OTU domain-containing protein 2 (OTU2), Saccharomyces cerevisiae

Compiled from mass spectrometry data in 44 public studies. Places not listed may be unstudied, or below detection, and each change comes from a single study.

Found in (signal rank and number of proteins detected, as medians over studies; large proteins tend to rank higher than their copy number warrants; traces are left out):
  cultured cells | no. 1800 of 3600 (39 studies, middle half 1500 to 2200)

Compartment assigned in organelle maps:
  cytosol | yeast cells

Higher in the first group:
  psr1 psr2 double deletion vs wild type — Saccharomyces cerevisiae P1 strain colonies grown 4 days on GMA medium — 1.6× (n=3)
  nitrogen limitation (C/N 30) vs carbon limitation — Saccharomyces cerevisiae chemostat cultures at dilution rate 0.2 per hour — 1.3× (n=2)
  nitrogen limitation (C/N 50) vs carbon limitation — Saccharomyces cerevisiae chemostat cultures at dilution rate 0.2 per hour — 1.6× (n=2)
  nitrogen limitation (C/N 115) vs carbon limitation — Saccharomyces cerevisiae chemostat cultures at dilution rate 0.2 per hour — 2.4× (n=2)

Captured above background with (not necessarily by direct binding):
  FLAG-tagged Jlp2 pull-down vs HA-tagged Jlp2 control — anti-FLAG pull-downs from Saccharomyces cerevisiae cells — 9.1× (n=4)

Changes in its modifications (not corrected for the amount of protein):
  S94 phosphorylation (P38747): 8 days of starvation vs exponential growth, both untreated — Saccharomyces cerevisiae cells grown in SD medium — quantified only in day 8 untreated (n=3)
  S96 phosphorylation (P38747): nitrogen starvation vs exponential growth, wild type — Saccharomyces cerevisiae wild-type cells grown in synthetic dextrose complete medium — 1.6× higher (n=6)